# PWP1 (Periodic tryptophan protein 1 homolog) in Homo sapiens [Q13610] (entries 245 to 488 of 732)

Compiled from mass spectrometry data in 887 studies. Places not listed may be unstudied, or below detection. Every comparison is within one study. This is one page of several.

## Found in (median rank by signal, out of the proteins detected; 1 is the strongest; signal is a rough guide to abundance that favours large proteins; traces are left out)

- HFFF2 cells (Homo sapiens with Human betaherpesvirus 5); no. 2400 of 6800 (1 study)
- HSB-2 cells; no. 1700 of 3300 (1 study)
- T-ALL cells; no. 2100 of 4800 (2 studies, 1200 to 2900)
- LS180 cells; no. 3100 of 11000 (1 study)
- aortic endothelial cells; no. 2800 of 8600 (1 study)
- SK-OV-3 cells; no. 2100 of 4800 (3 studies, 1500 to 2600)
- HaCaT cells; no. 2600 of 7500 (4 studies, 1900 to 3400)
- THP-1 cells; no. 2300 of 5900 (13 studies, middle half 2200 to 2600)
- MM6 cells; no. 2300 of 5900 (1 study)
- OMM2.3 cells; no. 1700 of 3300 (1 study)
- OPM-2 cells; no. 2700 of 8100 (1 study)
- coronary artery smooth muscle cells; no. 1900 of 4000 (1 study)
- medulloblastoma tumor; no. 2800 of 8300 (1 study)
- cortical organoids; no. 2400 of 6100 (1 study)
- SKM-1 cells; no. 2300 of 6000 (1 study)
- EBC-1 cells; no. 2600 of 7100 (1 study)
- luminal progenitor cells; no. 2300 of 5800 (1 study)
- U-87 MG cells; no. 2700 of 7900 (2 studies, 1600 to 3800)
- HCT116 cells; no. 2300 of 5700 (29 studies, middle half 2000 to 2800)
- RCC4 cells; no. 2400 of 6300 (1 study)
- acute myeloid leukemia cells; no. 2000 of 4300 (1 study)
- MOLT-16 cells; no. 1800 of 3400 (1 study)
- HUVEC-CS cells; no. 2300 of 5900 (1 study)
- bronchial epithelial cells; no. 2300 of 5500 (1 study)
- liver endothelial cells; no. 2800 of 8400 (1 study)
- medulloblastoma; no. 2700 of 7700 (2 studies)
- CHME3 cells; no. 1900 of 3800 (1 study)
- WM239A cells; no. 2600 of 7200 (1 study)
- A431/CCKBR cells; no. 1800 of 3500 (1 study)
- DLD-1 cells; no. 2000 of 4200 (8 studies, middle half 1600 to 2800)
- D283 Med cells; no. 3000 of 9600 (1 study)
- cardiac endothelial cells; no. 2800 of 8400 (1 study)
- BT12 cells; no. 1500 of 2400 (1 study)
- NCI-H660 cells; no. 3000 of 9500 (1 study)
- HFFF2 cells; no. 2500 of 6700 (1 study)
- double-positive cells; no. 2400 of 5800 (1 study)
- AMO-1 cells; no. 1900 of 3900 (2 studies, 1400 to 2500)
- MM.1S cells; no. 2300 of 5600 (8 studies, middle half 1800 to 2500)
- low-grade serous ovarian carcinoma cell lines; no. 2300 of 5500 (1 study)
- Caco-2 cells; no. 2300 of 5700 (4 studies, 2200 to 3200)
- HPB-ALL cells; no. 1800 of 3200 (1 study)
- ES-2 cells; no. 2200 of 4800 (1 study)
- neurons; no. 2400 of 5800 (1 study)
- iPSC-derived astrocytes (Homo sapiens with JC polyomavirus); no. 2700 of 7600 (1 study)
- mobilized peripheral blood CD34+ cells; no. 2900 of 8300 (1 study)
- patient-derived glioblastoma cells; no. 2000 of 4100 (1 study)
- lentoid bodies; no. 2900 of 8700 (1 study)
- SGBS preadipocytes; no. 1600 of 2600 (1 study)
- SNU-423 cells; no. 2600 of 6600 (1 study)
- KM12C cells; no. 2600 of 6800 (1 study)
- HFFF-TERT fibroblasts; no. 2600 of 6900 (2 studies, 2100 to 3100)
- MDA-MB-231 cells; no. 2300 of 5100 (27 studies, middle half 1800 to 2800)
- neuroblastoma cells; no. 2000 of 3800 (1 study)
- MV4-11 cells; no. 2500 of 6300 (6 studies, 2000 to 3700)
- SK-MEL-2 cells; no. 2600 of 6600 (1 study)
- bone marrow stromal stem cells; no. 1900 of 3700 (1 study)
- CD8+ T cells; no. 1700 of 2900 (1 study)
- NCH82 cells; no. 1600 of 2600 (1 study)
- CD8+ CAR-T cells; no. 2500 of 6400 (1 study)
- bronchial epithelial cells (Homo sapiens with Severe acute respiratory syndrome-related coronavirus); no. 2300 of 5400 (1 study)
- Caki-2 cells; no. 1800 of 3300 (1 study)
- HFFF-TERT fibroblasts (Homo sapiens with Vaccinia virus); no. 2700 of 6900 (2 studies, 2100 to 3200)
- Ishikawa cells; no. 2300 of 5400 (2 studies, 2200 to 2500)
- Ewing sarcoma xenograft tumors (Homo sapiens with Mus musculus); no. 2400 of 5600 (1 study)
- HD-MB03 cells; no. 2100 of 4300 (2 studies)
- cervical squamous cell carcinoma cells; no. 2600 of 6300 (1 study)
- HCCLM3 cells; no. 2500 of 5800 (1 study)
- monocyte-derived mature dendritic cells (Homo sapiens with Human alphaherpesvirus 2); no. 2000 of 3800 (1 study)
- meibomian gland carcinoma cells; no. 2000 of 3800 (1 study)
- aortic smooth muscle cells; no. 2300 of 5300 (1 study)
- bone marrow mesenchymal progenitor cells; no. 1900 of 3500 (1 study)
- MRC-5 cells; no. 2200 of 4700 (2 studies, 1800 to 2600)
- iPSC-derived neural cells; no. 2900 of 8300 (1 study)
- induced neurons; no. 2700 of 7000 (4 studies, 1800 to 4400)
- P12-ICHIKAWA cells; no. 1900 of 3300 (1 study)
- iPSC-derived astrocytes; no. 2700 of 6900 (3 studies, 2600 to 2800)
- pancreatic cancer cells; no. 2600 of 6300 (3 studies, 2000 to 3000)
- HK-2 cells (Homo sapiens with Severe acute respiratory syndrome coronavirus 2); no. 2100 of 4300 (1 study)
- fibroblasts (Homo sapiens with human cytomegalovirus); no. 2600 of 6600 (1 study)
- JSQ-3 cells; no. 1900 of 3300 (1 study)
- CD34+ hematopoietic stem/progenitor cells; no. 2700 of 7000 (1 study)
- iPSC-derived macrophages; no. 3100 of 9100 (1 study)
- K029A cells; no. 2600 of 6600 (1 study)
- NB1 cells; no. 3000 of 8300 (2 studies, 2500 to 3400)
- MDA-MB-468 cells; no. 3000 of 8800 (2 studies, 2800 to 3300)
- neural stem cells; no. 3000 of 8400 (2 studies, 2400 to 3600)
- MOLT-4 cells; no. 2400 of 5600 (2 studies, 2300 to 2600)
- glioblastoma cells; no. 2700 of 6800 (4 studies, 1500 to 4400)
- pluripotent stem cell-derived neurons; no. 2100 of 4100 (1 study)
- N/TERT-1 keratinocytes; no. 2700 of 6900 (1 study)
- valve interstitial cells; no. 2900 of 7600 (1 study)
- iPSC-derived cardiomyocyte differentiation culture; no. 2200 of 4400 (1 study)
- skin fibroblasts; no. 2100 of 3900 (8 studies, middle half 1600 to 2400)
- MEG-01 cells; no. 2800 of 7300 (2 studies, 1800 to 3800)
- ERα-CALUX cells; no. 2300 of 4700 (1 study)
- Calu-3 cells (Homo sapiens with Severe acute respiratory syndrome coronavirus 2); no. 2800 of 7400 (4 studies, 2400 to 4400)
- HFF-1 cells (Homo sapiens with Monkeypox virus); no. 1800 of 3000 (1 study)
- germinal vesicle oocytes; no. 2600 of 6000 (1 study)
- bronchial epithelial cells (Homo sapiens with Severe acute respiratory syndrome coronavirus 2); no. 2400 of 5400 (1 study)
- thymus; no. 1800 of 3100 (1 study)
- A2780 cells; no. 2800 of 7300 (3 studies, 1800 to 2900)
- hepatic stellate cells; no. 2700 of 6400 (1 study)
- glioma stem cells; no. 2800 of 7000 (3 studies, 1800 to 5500)
- epidermis of skin equivalent; no. 2000 of 3700 (1 study)
- Mast97 cells; no. 3100 of 8700 (1 study)
- HFF-1 cells; no. 2300 of 4700 (4 studies, 1800 to 3600)
- colon organoids; no. 2900 of 7500 (1 study)
- skull; no. 2400 of 5100 (1 study)
- HFFF-TERT fibroblasts (Homo sapiens with Human betaherpesvirus 5); no. 2800 of 7000 (2 studies, 1700 to 3900)
- transplanted colon organoids; no. 2300 of 4700 (1 study)
- OCI-AML3 cells; no. 2200 of 4300 (3 studies, 2100 to 2500)
- SW48 cells; no. 2000 of 3400 (1 study)
- dermal lymphatic endothelial cells; no. 2300 of 4600 (1 study)
- SK-N-SH cells; no. 2000 of 3300 (1 study)
- MRC-5 cells (Homo sapiens with Simian adenovirus Y25 with Severe acute respiratory syndrome coronavirus 2); no. 2600 of 5900 (1 study)
- KBM-7 cells; no. 3000 of 7500 (1 study)
- PL-21 cells; no. 2600 of 5700 (1 study)
- LP-1 cells; no. 3100 of 8100 (1 study)
- Calu-3 cells; no. 3000 of 7400 (2 studies, 2600 to 3300)
- vertebra; no. 2600 of 5700 (1 study)
- AML cells; no. 2600 of 5800 (4 studies, 1900 to 3400)
- mature monocyte-derived dendritic cells (Homo sapiens with human herpesvirus 1); no. 2100 of 3800 (1 study)
- Mono-Mac-6 cells; no. 2700 of 6000 (1 study)
- dermal microvascular endothelial cells; no. 2800 of 6700 (2 studies, 2200 to 3500)
- A549 cells (Homo sapiens with Simian adenovirus Y25 with Severe acute respiratory syndrome coronavirus 2); no. 2800 of 6400 (1 study)
- liver; no. 2700 of 5900 (2 studies, 1000 to 4300)
- NIH:OVCAR-3 cells; no. 2400 of 4900 (1 study)
- HSMM-C3 cells; no. 2200 of 4100 (1 study)
- SH-SY5Y cells; no. 3000 of 7500 (11 studies, middle half 2600 to 3100)
- HepG2 cells; no. 2800 of 6400 (18 studies, middle half 2100 to 3100)
- LOUCY cells; no. 2100 of 3600 (1 study)
- cardiac fibroblasts; no. 2200 of 3900 (1 study)
- SW480 cells; no. 2900 of 6900 (7 studies, 2400 to 3400)
- U251 cells; no. 2900 of 6600 (2 studies, 2800 to 3000)
- DKFZ-BT40 cells; no. 2700 of 5600 (1 study)
- colon cancer cells; no. 2800 of 6100 (1 study)
- VCaP cells; no. 2800 of 6300 (2 studies, 2400 to 3200)
- T cells; no. 2300 of 4000 (5 studies, 1900 to 2900)
- LS174T cells; no. 2500 of 4700 (2 studies, 1700 to 3200)
- skin organoid epidermis; no. 3000 of 7100 (1 study)
- A549 cells (Homo sapiens with Influenza B virus); no. 2600 of 5300 (1 study)
- CD4+ CAR-T cells; no. 2600 of 5100 (1 study)
- BT-20 cells; no. 3200 of 8100 (1 study)
- PEER cells; no. 2100 of 3400 (1 study)
- leukemic stem/progenitor cells; no. 3200 of 7800 (1 study)
- 22Rv1 cells; no. 2600 of 5200 (7 studies, 780 to 3700)
- 2102Ep cells; no. 2000 of 3200 (1 study)
- LM2 cells; no. 3100 of 7400 (1 study)
- 92-1 cells; no. 2000 of 2900 (1 study)
- Caco-2 cells (Homo sapiens with Severe acute respiratory syndrome coronavirus 2); no. 2600 of 5100 (4 studies, 2000 to 3300)
- HMEC-1 cells; no. 2100 of 3300 (1 study)
- NCI-H1650 cells; no. 2100 of 3300 (1 study)
- proximal tubular epithelial cells; no. 2900 of 6400 (1 study)
- pericytes; no. 3000 of 6500 (1 study)
- brain organoids (Homo sapiens with Oropouche virus); no. 2700 of 5200 (1 study)
- pericytes (Homo sapiens with Human immunodeficiency virus 1 with Severe acute respiratory syndrome coronavirus 2); no. 3000 of 6500 (1 study)
- NALM-6 cells; no. 3300 of 8100 (1 study)
- MCF7 and T47D cells; no. 3200 of 7400 (1 study)
- activated CD4+ T cells; no. 2200 of 3400 (1 study)
- COR-L24 cells; no. 3400 of 8500 (1 study)
- SQ20B cells; no. 2100 of 3200 (1 study)
- 143B cells; no. 2500 of 4500 (1 study)
- skin tumor; no. 3000 of 6500 (1 study)
- cerebral organoids; no. 3100 of 6800 (5 studies, 1800 to 4600)
- MAST109 cells; no. 3500 of 8700 (1 study)
- NCI-H292 cells; no. 2900 of 6000 (1 study)
- trophoblast stem cells; no. 2700 of 5200 (2 studies)
- cytotrophoblast progenitor cells; no. 2000 of 2900 (1 study)
- HPAF-II cells; no. 2600 of 4900 (1 study)
- pericytes (Homo sapiens with Severe acute respiratory syndrome coronavirus 2); no. 3000 of 6500 (1 study)
- bone marrow mesenchymal stromal cells; no. 2600 of 4800 (2 studies, 2100 to 3100)
- glioblastoma stem cells; no. 2200 of 3400 (1 study)
- microglia; no. 3200 of 7200 (1 study)
- 1BR3-hTERT cells; no. 3200 of 7400 (1 study)
- granulosa cells; no. 2800 of 5700 (1 study)
- IGROV1 cells; no. 2700 of 5200 (1 study)
- RH36 cells; no. 2500 of 4300 (1 study)
- anterior lens capsule; no. 2800 of 5500 (1 study)
- LS1034 cells; no. 3400 of 7900 (1 study)
- Hep3B2.1-7 cells; no. 3100 of 6600 (1 study)
- HBEC3-KT cells; no. 2600 of 4600 (1 study)
- ARPE-19 cells; no. 3100 of 6600 (2 studies, 3000 to 3100)
- myotubes; no. 2600 of 4800 (1 study)
- NCI-H2030 cells; no. 2800 of 5600 (2 studies, 2400 to 3300)
- SK-N-SH cells (Homo sapiens with West Nile virus); no. 2200 of 3200 (1 study)
- mature monocyte-derived dendritic cells; no. 2300 of 3800 (1 study)
- iPSC-derived dopaminergic neurons; no. 3600 of 8800 (1 study)
- KGN cells; no. 2600 of 4600 (2 studies)
- cultured adipocytes; no. 3000 of 6000 (1 study)
- ChiPS4 cells; no. 2400 of 3900 (1 study)
- H441 cells; no. 3400 of 7700 (2 studies, 3200 to 3600)
- monocyte-derived mature dendritic cells; no. 2400 of 3900 (1 study)
- articular chondrocytes; no. 3300 of 7200 (1 study)
- SK-N-SH cells (Homo sapiens with Japanese encephalitis virus); no. 2200 of 3200 (1 study)
- KM12SM cells; no. 3200 of 6700 (1 study)
- naive T cells; no. 2900 of 5400 (1 study)
- induced regulatory T cells; no. 2300 of 3500 (1 study)
- skeletal muscle myotubes; no. 2300 of 3600 (1 study)
- monocyte-derived mature dendritic cells (Homo sapiens with Human alphaherpesvirus 1); no. 2400 of 3900 (1 study)
- memory T cells; no. 2900 of 5500 (1 study)
- SW1990 cells; no. 3300 of 7000 (1 study)
- iPSC-derived cardiomyocytes; no. 3100 of 6200 (5 studies, 620 to 3800)
- iPSC-derived midbrain progenitor cells; no. 3200 of 6700 (1 study)
- SaOS-2 cells; no. 3300 of 7000 (1 study)
- ovarian tumor; no. 3400 of 7300 (3 studies, 2900 to 3900)
- cancer-associated fibroblasts; no. 3300 of 6700 (2 studies, 3200 to 3400)
- head and neck squamous cell carcinoma tumor; no. 3800 of 9200 (1 study)
- midbrain organoids; no. 3200 of 6300 (1 study)
- THP-1 macrophages; no. 3000 of 5500 (6 studies, 2000 to 4400)
- peripheral blood leukemia cells; no. 3000 of 5600 (3 studies, 2900 to 3300)
- HFFF-TERT fibroblasts (Homo sapiens with human cytomegalovirus); no. 3000 of 5800 (1 study)
- HaCaT cells (Homo sapiens with Human alphaherpesvirus 1); no. 3300 of 6600 (1 study)
- lung; no. 4000 of 9800 (2 studies, 3700 to 4300)
- LGG275 astrocytoma cells; no. 2900 of 5300 (1 study)
- myocardium; no. 3100 of 6000 (1 study)
- PNT1A cells; no. 2900 of 5300 (1 study)
- SW620 cells; no. 3300 of 6700 (4 studies, 1900 to 3500)
- OCI-Ly1 cells; no. 3600 of 7900 (1 study)
- pleura; no. 3000 of 5500 (1 study)
- MUTZ-3 cells; no. 2600 of 4200 (1 study)
- LNCaP AI cells; no. 3300 of 6700 (1 study)
- C3A cells; no. 2400 of 3400 (1 study)
- tonsil; no. 2900 of 5000 (1 study)
- pancreas; no. 3000 of 5400 (2 studies, 2600 to 3500)
- TT cells; no. 3700 of 8100 (1 study)
- Hs 578T cells; no. 3100 of 5500 (1 study)
- HPAC cells; no. 3300 of 6100 (1 study)
- kidney tubules; no. 3000 of 5000 (1 study)
- keratinocytes; no. 2800 of 4300 (3 studies, 1500 to 2800)
- colorectal tumor; no. 3800 of 8000 (2 studies, 3700 to 4000)
- bladder cancer cell lines; no. 3000 of 4900 (1 study)
- pancreatic tumor; no. 3900 of 8200 (2 studies, 3500 to 4400)
- differentiated neural progenitor cells; no. 3300 of 5900 (1 study)
- lung adenocarcinoma cells; no. 3700 of 7100 (2 studies, 1900 to 5400)
- Huh7 cells (Homo sapiens with SARS coronavirus); no. 3500 of 6500 (1 study)
- TEX cells; no. 3600 of 6800 (1 study)
- MEL202 R625G-DEG cells; no. 3900 of 7900 (1 study)
- skin; no. 3100 of 5000 (2 studies, 3000 to 3200)
- exocrine pancreas; no. 3400 of 5800 (2 studies, 3000 to 3700)
- synovial fibroblasts; no. 3400 of 6000 (1 study)
- peripheral blood AML blasts; no. 3300 of 5500 (1 study)
- iPSC-derived retinal pigment epithelium; no. 3900 of 7600 (1 study)
- peripheral blood leukocytes; no. 2800 of 4100 (1 study)
- synovial membrane; no. 3700 of 7000 (1 study)